Title: Rattus norvegicus Large ribosomal subunit protein uL11m (Mrpl11)

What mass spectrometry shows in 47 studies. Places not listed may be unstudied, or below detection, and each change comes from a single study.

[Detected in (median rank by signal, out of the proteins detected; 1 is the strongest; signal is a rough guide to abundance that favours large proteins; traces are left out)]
R28 cells  #980 of 4200 (1 study)
kidney tubules  #1300 of 5900 (1 study)
heart  #1200 of 4200 (7 studies, 780 to 2000)
left ventricle  #1400 of 5400 (1 study)
heart ventricle  #900 of 2100 (1 study)
glomerulus  #1600 of 6200 (1 study)
right ventricle  #1600 of 5300 (1 study)
atrial cardiomyocytes  #1500 of 4400 (1 study)
kidney  #1800 of 6200 (4 studies, 1400 to 3100)
cardiomyocytes  #1600 of 4000 (3 studies, 960 to 3300)
INS-1E cells  #2600 of 10000 (1 study)
neurointermediate lobe of pituitary  #2200 of 7400 (2 studies, 1800 to 2700)
frontal cortex  #2200 of 6700 (1 study)
lateral septum  #1700 of 3800 (1 study)
skeletal muscle  #1600 of 3400 (1 study)
INS-1 832/13 cells  #1600 of 3200 (1 study)
right atrium  #2200 of 5700 (1 study)
liver  #1700 of 3500 (3 studies, 1600 to 2400)
NR8383 cells  #2500 of 6000 (1 study)
bone marrow mesenchymal stromal cells  #2700 of 7300 (1 study)
left atrium  #2400 of 5600 (1 study)
heart left ventricle  #1900 of 3300 (4 studies, 1500 to 2600)
cerebral cortex  #2100 of 3900 (1 study)
PC12 cells  #2000 of 3600 (1 study)
testis  #2200 of 4200 (2 studies, 2000 to 2500)
cultured neuronal cells  #3000 of 6300 (1 study)
hippocampus  #3500 of 8000 (3 studies, 3000 to 4700)
INS-1 cells  #2800 of 5000 (1 study)
RCS cells  #2300 of 3400 (1 study)
spinal cord  #3200 of 6200 (3 studies, 960 to 3800)
cortical neurons  #2800 of 4700 (1 study)
submandibular gland  #2900 of 4700 (1 study)
lung  #3800 of 7600 (2 studies, 3100 to 4500)
heart primordium  #4400 of 7200 (1 study)
primitive heart tube  #4400 of 7100 (1 study)

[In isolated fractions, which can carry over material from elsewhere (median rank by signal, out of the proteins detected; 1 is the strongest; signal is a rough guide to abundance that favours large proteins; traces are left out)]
right ventricle, mitochondria  #370 of 2500 (1 study)
INS-1E cells, membranes  #1300 of 9300 (1 study)
frontal cortex, synaptosomes  #1600 of 6700 (1 study)

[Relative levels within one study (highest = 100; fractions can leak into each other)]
left ventricle 100, right ventricle 84, right atrium 43, left atrium 36
kidney 100, skeletal muscle 76, testis 50, lung 30
fractions of INS-1E cells: membranes 100, whole 43, nucleus 32, cytoplasm 1

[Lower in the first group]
Tbx18 transduction vs GFP transduction — neonatal rat ventricular myocytes in culture — 1.4-fold (n=5)

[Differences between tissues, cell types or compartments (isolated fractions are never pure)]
cytoplasm vs total lysate — Rattus norvegicus INS-1E cells — 58-fold lower (n=3)
membrane fraction vs total lysate — Rattus norvegicus INS-1E cells — 1.9-fold higher (n=3)
kidney vs lung — Rattus norvegicus — 5.4-fold higher (n=8, technical repeats)
left atrium vs left ventricle — heart tissue of rats — 2.8-fold lower (n=3)
lung vs kidney — Rattus norvegicus — 3.5-fold lower (n=4)
right atrium vs right ventricle — heart tissue of rats — 1.8-fold lower (n=3)
testis vs kidney — Rattus norvegicus — 1.9-fold lower (n=4)